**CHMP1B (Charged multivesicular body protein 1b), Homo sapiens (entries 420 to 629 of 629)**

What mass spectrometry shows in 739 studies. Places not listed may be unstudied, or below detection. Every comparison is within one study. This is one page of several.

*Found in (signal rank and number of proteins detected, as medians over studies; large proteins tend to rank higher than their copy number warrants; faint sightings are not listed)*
- SUM159PT cells | no. 3300 of 5600 (3 studies, 2000 to 3800)
- peripheral blood leukemia cells | no. 3400 of 5700 (2 studies, 2900 to 3800)
- Panc-1 cells | no. 3600 of 6600 (5 studies, 2000 to 4700)
- KG-1 cells | no. 3500 of 6000 (1 study)
- colorectal cancer organoids | no. 3600 of 6200 (1 study)
- placenta barrier model | no. 3800 of 7000 (1 study)
- OCI-AML5 cells | no. 3500 of 5900 (1 study)
- OCI-AML3 cells | no. 3300 of 5200 (2 studies, 2500 to 4100)
- Kasumi-1 cells | no. 3100 of 4500 (3 studies, 2000 to 3700)
- HFF-1 cells (Homo sapiens with Human betaherpesvirus 5) | no. 3300 of 5100 (1 study)
- KM12 cells | no. 3800 of 6700 (1 study)
- Ramos cells | no. 3800 of 6700 (2 studies, 3600 to 4000)
- N/TERT keratinocytes | no. 3200 of 4700 (1 study)
- CA1 region of hippocampus | no. 3400 of 5300 (1 study)
- AsPC-1 cells | no. 3900 of 6700 (1 study)
- NALM-6 cells | no. 4300 of 8100 (1 study)
- RS4;11 cells | no. 3600 of 5800 (1 study)
- HEL cells | no. 3500 of 5500 (1 study)
- LM2 cells | no. 4100 of 7400 (1 study)
- KM12L4a cells | no. 3600 of 5600 (1 study)
- lentoid bodies | no. 4500 of 8700 (1 study)
- MDA-MB-231-LM2 cells | no. 3600 of 5600 (1 study)
- tonsil | no. 3400 of 5000 (1 study)
- U-87 MG cells | no. 4300 of 7900 (2 studies, 3900 to 4800)
- SET-2 cells | no. 3800 of 5900 (1 study)
- TIG-3 cells | no. 4100 of 6700 (1 study)
- cultured cancer cells | no. 4500 of 8300 (1 study)
- jejunal enteroids | no. 4100 of 6700 (1 study)
- NB4 cells | no. 3900 of 6000 (1 study)
- jejunal mucosa | no. 4000 of 6400 (1 study)
- ovarian clear cell carcinoma cells | no. 4000 of 6100 (1 study)
- OCI-AML2 cells | no. 4000 of 6100 (1 study)
- EOL-1 cells | no. 3900 of 5900 (1 study)
- LS1034 cells | no. 4600 of 7900 (1 study)
- Mono-Mac-6 cells | no. 4000 of 6000 (1 study)
- cholangiocytes | no. 4500 of 7500 (1 study)
- TT cells | no. 4700 of 8100 (1 study)
- 2-cell embryo | no. 4100 of 6100 (1 study)
- SKM-1 cells | no. 4000 of 6000 (1 study)
- CD4+ T cells | no. 4700 of 7700 (2 studies, 4300 to 5100)
- patient-derived tumoroids | no. 4300 of 6600 (1 study)
- VCaP cells | no. 4500 of 7100 (1 study)
- KBM-7 cells | no. 4700 of 7500 (1 study)
- iPSC-derived cardiomyocytes | no. 5100 of 8800 (2 studies, 3100 to 7100)
- SNU-C5 cells | no. 4900 of 8000 (1 study)
- GAMG cells | no. 4600 of 7000 (2 studies, 4400 to 4800)
- SNU-C5 cells (Homo sapiens with Escherichia coli) | no. 5300 of 9100 (1 study)
- KYSE-270 cells | no. 5200 of 8300 (1 study)
- kidney tubulointerstitium | no. 4700 of 6800 (1 study)
- MCF7 and T47D cells | no. 5000 of 7400 (1 study)
- MEL202 R625G-DEG cells | no. 5400 of 7900 (1 study)

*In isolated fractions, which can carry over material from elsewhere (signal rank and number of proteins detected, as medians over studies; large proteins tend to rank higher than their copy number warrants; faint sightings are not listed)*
- IGR37 cells, insoluble secretome fraction | no. 16 of 420 (1 study)
- ARPE-19 cells, extracellular vesicles | no. 97 of 1700 (1 study)
- HL-60 cells, nucleus | no. 110 of 1900 (1 study)
- Caco-2 cells, extracellular vesicles | no. 130 of 1700 (1 study)
- MCF10A cells, extracellular vesicles | no. 140 of 1500 (2 studies, 120 to 150)
- amniotic fluid, extracellular vesicles | no. 210 of 3400 (3 studies, 170 to 260)
- urine, extracellular vesicles | no. 120 of 1100 (9 studies, middle half 35 to 140)
- C91/PL cells, virions (Homo sapiens with Human T-lymphotropic virus 1) | no. 190 of 2100 (1 study)
- LoVo cells, extracellular vesicles | no. 180 of 2000 (1 study)
- H1299 cells, extracellular vesicles | no. 140 of 640 (1 study)
- IMR-90 cells, soluble fraction | no. 480 of 7100 (1 study)
- metastatic melanoma tissue, extracellular vesicles | no. 460 of 6000 (1 study)
- IMR-90 cells, insoluble fraction | no. 590 of 7300 (1 study)
- HEK293T cells, extracellular vesicles | no. 360 of 2100 (3 studies, 330 to 410)
- HT-29 cells, extracellular vesicles | no. 380 of 2300 (1 study)
- brain microvascular endothelial cells, extracellular vesicles (Homo sapiens with Escherichia coli) | no. 290 of 1200 (1 study)
- OMM2.5 cells, extracellular vesicles | no. 340 of 1600 (1 study)
- HCC4018 cells, culture medium | no. 350 of 1500 (1 study)
- COLO 205 cells, extracellular vesicles | no. 420 of 2100 (1 study)
- seminal plasma, extracellular vesicles | no. 450 of 2200 (1 study)
- Jurkat cells, extracellular vesicles | no. 610 of 4100 (2 studies, 520 to 700)
- SW480 cells, extracellular vesicles | no. 440 of 2000 (1 study)
- PANC-1 cells, extracellular vesicles | no. 500 of 2500 (1 study)
- aorta, heparin cation exchange peak | no. 440 of 1900 (1 study)
- brain microvascular endothelial cells, extracellular vesicles | no. 420 of 1500 (1 study)
- SU-DHL-5 cells, chromatin | no. 700 of 3400 (1 study)
- MDA-MB-231 cells, extracellular vesicles | no. 520 of 1800 (1 study)
- brain white matter, myelin | no. 860 of 4600 (1 study)
- LAPC-4 cells, extracellular vesicles | no. 970 of 5600 (1 study)
- iPSC-derived astrocytes, extracellular vesicles | no. 870 of 3600 (1 study)
- ASC52telo cells, extracellular vesicles | no. 950 of 3700 (1 study)
- HBEC34-KT cells, culture medium | no. 1100 of 5000 (1 study)
- iPSC-derived astrocytes, extracellular vesicles (Homo sapiens with JC polyomavirus) | no. 1000 of 3600 (1 study)
- BEAS-2B cells, nucleus | no. 1100 of 3600 (1 study)
- SK-N-AS cells, plasma membrane | no. 1200 of 4400 (1 study)
- RPE1 cells, chromatin | no. 1300 of 4600 (1 study)
- iPSC-derived cardiac fibroblast matrix, decellularized extracellular matrix | no. 1500 of 5700 (1 study)
- SW480 cells, culture medium | no. 1400 of 5100 (1 study)
- foreskin fibroblasts, cytoplasm | no. 1700 of 5900 (1 study)

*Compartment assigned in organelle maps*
- nucleus (UniProt gives cytoplasm and cytosol) | Flp-In 293 cells

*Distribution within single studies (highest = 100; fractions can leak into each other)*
- SUM149PT cells 100, HCC38 cells 73, HCC1143 cells 56, BT-20 cells 53, down to CAL-51 cells 37
- MDA-MB-468 cells 100, HCC1599 cells 99, HCC1937 cells 87, SUM185PE cells 63, down to MDA-MB-453 cells 52
- HT-29 cells 100, induced pluripotent stem cells 96, RKO cells 51
- MM1 cells 100, HL-60 cells 51, SIG-M5 cells 46, PLB-985 cells 43, down to KG-1a cells 13
- MHH-CALL-2 cells 100, COG-LL-402h cells 97, TMD5 cells 81, COG-LL-319h cells 78, down to ALL-PO cells 34
- CAL-33 cells 100, Jurkat cells 78, HEK293T cells 54, SK-N-AS cells 47
- PH5CH hepatocytes 100, SNU-182 cells 97, Huh7 cells 89, HuH-1 cells 81, down to HuH-6 cells 21
- NCI-H2030 cells 100, A431 cells 21, BLM cells 18, SK-MEL-2 cells 15, down to NCI-H1975 cells 9
- Panc 10.05 cells 100, HPAC cells 35, SW1990 cells 34, PANC-1 cells 25, down to MIA PaCa-2 cells 10
- PH5CH cells 100, SNU-182 cells 98, Huh7 cells 90, HuH-1 cells 81, down to Huh-6 cells 22
- pancreatic stellate cells 100, PANC-1 and stellate cell co-culture 52, PANC-1 cells 44
- NOMO-1 cells 100, K562 cells 75, MOLM-16 cells 35
- fractions of MDA-MB-231 cells: small extracellular vesicles 100, large extracellular vesicles 30, blebbisomes 22, motile vesicles 22

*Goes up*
- human A549 cells; NS1 G184R vs NS1 G184 virus (S103/I106 background): 1.8× (n=6)
- human A549-ACE2 cells; tubercidin vs DMSO, SARS-CoV-2 infected: 2.3× (n=4)
- extracellular vesicles isolated from human amniotic fluid; term vs second trimester gestation: 3.1× (n=6)
- primary human brain astrocytes cultured from healthy cortical tissue; SARS-CoV-2 infection vs mock: 1.4× (n=3)
- primary human brain astrocytes cultured from healthy cortical tissue; HIV-1 and SARS-CoV-2 co-infection vs mock: 1.4× (n=3)
- surgically resected breast tissue from patients with triple-negative breast cancer; triple-negative breast tumor vs matched adjacent non-tumor tissue: 1.8× (n=9)
- cultured human cells; covalent PIN1 inhibitor CL41 vs DMSO: 1.4× (n=2)
- cultured human cells (FamC set); Torin vs DMSO: 1.5× (n=4)
- cultured human cells (FamB set); Torin vs DMSO: 1.3× (n=4)
- human neural stem cells differentiated in culture for 14 days vs human neural stem cells in culture; 14 days of differentiation (PBS) vs undifferentiated: 2× (n=3)
- FACS-sorted erythroid cells from in vitro differentiation of human CD34+ hematopoietic stem and progenitor cells; orthochromatic stage vs polychromatophilic stage: 1.8× (n=4)
- microdissected parenchymal regions of pancreas from pancreatic ductal adenocarcinoma patients; neoplastic parenchyma vs histologically healthy acinar parenchyma: 10× (n=9)
- patient-derived GNS166 glioma stem cells cultured as adherent neural stem cell cultures; 5 µM FRB44 vs untreated: 1.9× (n=4)
- patient-derived GNS166 glioma stem cells cultured as adherent neural stem cell cultures; 5 µM FRB56 vs untreated: 2× (n=4)
- human HCT116 colorectal cancer cells; BRG1 knockout after 8 months vs early time point: 1.5× (n=2)
- human HCT-116 colon cancer cells; CB039 (24 h) vs DMSO: 1.7× (n=4)
- human HCT-116 colon cancer cells; CB093 (24 h) vs DMSO: 2.6× (n=4)
- human HCT116 cells with auxin-inducible degron-tagged UPF1; auxin-induced UPF1 depletion (18 h) vs DMSO: 1.6× (n=5)
- human HCT116 cells with auxin-inducible degron-tagged UPF1; auxin-induced UPF1 depletion (24 h) vs DMSO: 1.7× (n=4)
- human HEK293 cells; ATP5F1B knockout vs wild type: 1.6× (n=3)
- human HEK293 wild-type cells; hypoxia (1% O2, 1 week) vs normoxia (21% O2): 1.9× (n=3)
- human HEK293T cells; chronic heat stress 39 °C for 1 day vs 37 °C, wild type: 1.7× (n=3)
- human HEK293T cells; chronic heat stress 39 °C for 4 days vs 37 °C, wild type: 1.5× (n=3)
- human HEK293T cells; chronic heat stress 39 °C for 4 days vs 37 °C, Hsp90α knockout: 1.5× (n=3)
- human HEK293T cells; chronic heat stress 39 °C for 4 days vs 37 °C, Hsp90β knockout: 1.6× (n=3)
- hepatic progenitor cells (day 9 of differentiation) derived from human embryonic stem cells; HNF4A DNA-binding domain deletion vs wild type, at day 9: quantified only in Day 9 DBD mutant (n=4)
- human HepG2 cells; simvastatin (25 µM, 48 h) vs vehicle control: 2× (n=3, technical repeats)
- human HFFF-TERT telomerase-immortalised foreskin fibroblasts; MVA infection with cytosine arabinoside (18 h) vs mock-infected: 1.4× (n=2)
- human HMC3 microglial cells; Torin2 (24 h) vs DMSO: 2.1× (n=3)
- human HT-1080 fibrosarcoma cells; elesclomol with CuCl2 vs vehicle (DMSO): 2× (n=3)
- human HT-1080 fibrosarcoma cells; RSL3 vs vehicle (DMSO): 1.5× (n=3)
- human Huh7 hepatoma cells; MERS-CoV infection (24 h) vs mock: 1.4× (n=3)
- human imBMEP-A immortalized bone marrow erythroid progenitor cells; day 7 vs day 0 of differentiation: 3.9× (n=8)
- proliferative early-passage human IMR90 lung fibroblasts; DMAG-17 (3 days) vs untreated: 1.8× (n=3)
- human iPSC-derived cells carrying doxycycline-inducible NGN2, cultured feeder-free; day 7 of neuronal induction vs undifferentiated iPSCs: 1.5× (n=3)
- human induced pluripotent stem cells 201B7 vs human dermal fibroblasts HDF1388 in culture; iPSC 201B7 vs parental dermal fibroblasts: 2.6× (n=3)
- lysosomes isolated by Lyso-IP from human K562 CRISPRi cells (total lysosomal extract); MYLIP knockdown vs non-targeting control: 1.9× (n=3)
- human KGN granulosa tumor cells; 50 µM forskolin (24 h) vs ethanol solvent control: 1.6× (n=3)
- immortalized human KM155C25 skeletal muscle satellite cells; differentiation day 1 (24 h) vs proliferating myoblasts (day -1): 1.6× (n=3)
- immortalized human KM155C25 skeletal muscle satellite cells; differentiation day 2 (48 h) vs proliferating myoblasts (day -1): 1.5× (n=3)
- human MDA-MB-231 breast cancer cells; palbociclib (7 days) vs DMSO, in serum-containing medium: 1.3× (n=2)
- human MDA-MB-231 breast cancer cells; palbociclib (7 days) vs DMSO, serum-free medium for the last 24 h: 1.4× (n=3)
- human MDA-MB-231 triple-negative breast cancer cells; radioresistant vs parental (radiosensitive): 1.6× (n=3)
- human NCI-H1944 lung adenocarcinoma cells; IFN-γ (48 h) vs no IFN-γ, both with PTP4A1 siRNA: 1.4× (n=3)
- human PANC-1 pancreatic cancer cells; RMC-7977 (168 h) vs DMSO: 1.7× (n=3)
- formalin-fixed paraffin-embedded pancreas tissue from people; pancreatic ductal adenocarcinoma vs normal: 2.8× (n=9)
- human pancreatic ductal adenocarcinoma cells; JWJ-01-306 (5 days) vs DMSO: 1.8× (n=3)
- human PaTu-8902 pancreatic cancer cells; 5 uM brequinar (7 days) vs DMSO: 1.5× (n=3)
- human PaTu-8988T pancreatic cancer cells; 5 uM brequinar (24 h) vs DMSO: 1.3× (n=3)
- human RD embryonal rhabdomyosarcoma cells; STAU1 knockdown vs control: 1.6× (n=3)
- human ReNcell neural stem cells differentiated into neurons; day 8 vs day 0 of neuronal induction, 2D culture: 1.7× (n=2)
- human ReNcell neural stem cells differentiated into neurons; day 18 vs day 0 of neuronal induction, 2D culture: 1.5× (n=2)
- human SH-SY5Y neuroblastoma cells; retinoic acid then retinoic acid plus TPA in 10% FBS for 6 days vs undifferentiated: 1.5× (n=3)
- human SH-SY5Y neuroblastoma cells; retinoic acid in 3% FBS for 6 days vs undifferentiated: 1.7× (n=3)
- human SH-SY5Y neuroblastoma cells; retinoic acid then retinoic acid plus TPA in 3% FBS for 6 days vs undifferentiated: 1.8× (n=3)
- human SH-SY5Y neuroblastoma cells; differentiation for 10 days vs undifferentiated, wild type: 1.8× (n=3)
- human SK-HEP-1 hepatocellular carcinoma cells; 3D culture vs 2D culture: 1.6× (n=4)
- PMA-differentiated human THP-1 macrophages vs human THP-1 cells; PMA-differentiated M0 macrophages vs undifferentiated THP-1 monocytes: 1.9× (n=3)
- human U1 promonocytic cells latently infected with HIV-1; DON plus prostratin vs untreated: 1.3× (n=3)

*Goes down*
- human 22Rv1 prostate cancer cells; PeS-9 (4 µM, 4 h) vs DMSO vehicle: 1.5× (n=3)
- human ASC/TERT1 adipose-derived mesenchymal stem cells carrying an empty vector; osteogenic induction for 14 days vs growth medium (day 0), mock control cells: 1.8× (n=3)
- primary B cells isolated from human peripheral blood and cultured; EBV infection (2 days) vs uninfected: 1.7× (n=3)
- primary B cells isolated from human peripheral blood and cultured; EBV infection (4 days) vs uninfected: 3.4× (n=3)
- primary B cells isolated from human peripheral blood and cultured; EBV infection (7 days) vs uninfected: 4× (n=3)
- primary B cells isolated from human peripheral blood and cultured; EBV infection (14 days) vs uninfected: 4.1× (n=3)
- primary B cells isolated from human peripheral blood and cultured; EBV infection (28 days) vs uninfected: 4.2× (n=3)
- sorted CD14++CD16- classical blood monocytes of adults; ARDS vs healthy control: 9.9× (n=4)
- brain microvessels isolated from post-mortem human cortex; development group (neonates and infants) vs children and adults: 2.3× (n=10)
- primary chronic lymphocytic leukemia B cells from peripheral blood of patients, cultured ex vivo; 96 h after BCR stimulation vs before stimulation: 2.1× (n=6)
- normal human dermal fibroblasts cultured in vitro; conversion into adipocyte-like cells vs non-converted fibroblasts: 1.5× (n=6)
- human HEK293T cells; HBO1 overexpression vs empty vector: quantified only in vector control (n=3)
- extracellular vesicles from human HEK-293T cells; TSPAN2 overexpression vs CD63 overexpression: 2× (n=3)
- human HMC3 microglial cells; narciclasine (24 h) vs DMSO: 2.2× (n=3)
- H9 human embryonic stem cells differentiating into induced neurons by NGN2 induction; day 2 vs day 0 of neuronal differentiation: 1.4× (n=2)
- small extracellular vesicles from the supernatant of human iPSC-derived astrocytes; JC polyomavirus infection (day 14) vs mock infection: 1.7× (n=4)
- small extracellular vesicles from the supernatant of human iPSC-derived astrocytes; JC polyomavirus infection (day 21) vs mock infection: 1.7× (n=4)
- small extracellular vesicles from the supernatant of human iPSC-derived astrocytes; JC polyomavirus infection (day 28) vs mock infection: 2.3× (n=4)
- human iPSC-derived (KOLF2.1J) neurons differentiated for 21 days; HSV-1 (MOI 0.1, 5 days) vs mock infection: 2.8× (n=3)
- human Ff-I01 iPSCs differentiated into hepatocyte-like cells in 2D culture; day 13 of differentiation vs day 0 iPSCs: 1.7× (n=3)
- human Ff-I01 iPSCs differentiated into hepatocyte-like cells in 2D culture; day 17 of differentiation vs day 0 iPSCs: 1.6× (n=2)
- human K029A melanoma cells; chronic BRAF-inhibitor resistant vs parental, both DMSO-treated: 5× (n=3)
- human KM-12 colorectal cancer cells; 100 nM JWJ-378 (6 h) vs DMSO: quantified only in DMSO 6 h (n=3)
- human LNCaP prostate cancer cells vs human RWPE-1 benign prostate epithelial cells; LNCaP prostate cancer cells vs benign RWPE-1 cells, both in MEM: 1.5× (n=3)
- extracellular vesicles secreted by human MOLM-14 acute myeloid leukemia cells; 100 nM crenolanib vs DMSO control: 2× (n=3)
- extracellular vesicles secreted by human MOLM-14 acute myeloid leukemia cells; 10 nM crenolanib plus 50 nM HPI-1 vs DMSO control: 1.7× (n=3)
- primary human myotubes differentiated in culture from skeletal muscle myoblasts in serum-free medium; day 10 vs day 1 of differentiation, with IGF1: 1.7× (n=4)
- human PANC-1 pancreatic cancer cells; PRLX-93936 (500 nM, 10 h) vs DMSO: 1.6× (n=3)
- human pancreatic ductal adenocarcinoma cells; JWJ-01-306 (3 days) vs DMSO: 1.6× (n=3)
- urine of adult people; CKD stage 5 vs healthy controls: 13× (n=6)
- urine of adult people; CKD stage 5 vs CKD stage 1: 17× (n=9)
- urine of people in living kidney transplantation; recipients 4 weeks after transplantation vs donors before transplantation: 3.1× (n=23)

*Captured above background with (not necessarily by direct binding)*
- streptavidin pull-downs of cell-surface proximity-labelled human MEL562 melanoma cells; TLR7 probe vs IgG control: 8.5× (n=3)
- immunoprecipitates from human MV4-11 acute myeloid leukemia cells; anti-USP15 IP vs IgG IP, both after mitomycin C: 12× (n=3)
- anti-GFP pull-downs from human U2OS cells; GFP-VPS4a pull-down vs GFP control pull-down: quantified only in VPS4a bait (n=3)
- anti-Cav-1 pull-downs from human XG-21 myeloma cells vs anti-IgG isotype control pull-downs from human XG-21 myeloma cells; Cav-1 pull-down vs IgG isotype control pull-down: 2.3× (n=5)

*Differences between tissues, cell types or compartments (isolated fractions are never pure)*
- guanidine-HCl extracts of thoracic aortic aneurysm tissue from patients; heparin cation exchange peak vs protein extract: 20× higher (n=4)
- archival FFPE triple-negative breast cancer tissue, laser-microdissected cellular neighborhoods; immune-enriched vs tumor-enriched cellular neighborhood: 1.7× lower (n=4)
- Homo sapiens; fibroblasts vs iPSCs: 1.5× lower (n=3)
- Homo sapiens; foreskin fibroblasts vs H9 embryonic stem cells: 1.3× lower (n=3)
- sorted cells of the IDH1-mutant astrocytoma-derived line LGG275 after growth factor withdrawal; CD44-negative GLAST-negative oligodendrocyte-like cells vs CD44-positive GLAST-positive astrocyte-like cells: 1.6× higher (n=3)
- extracellular vesicles from human MDA-MB-231 breast cancer cells; MoVes vs small EVs: 4.4× lower (n=3)
- Homo sapiens; monocytes vs CD8+ T cells: 1.7× higher (n=4)
- Homo sapiens; RKO cells vs iPSCs: 1.8× lower (n=3)
- human SW480 colorectal cancer cells; small extracellular vesicles vs cell lysate: 4.5× higher (n=3)
- human SW620 colorectal cancer cells; small extracellular vesicles vs cell lysate: quantified only in SW620 sEV (n=3)

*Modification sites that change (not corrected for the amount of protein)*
- K104 ubiquitylation (GlyGly on lysine) (Q7LBR1): left atrial appendage tissue of patients undergoing cardiac valve surgery; atrial fibrillation vs sinus rhythm: 1.6× higher (n=3)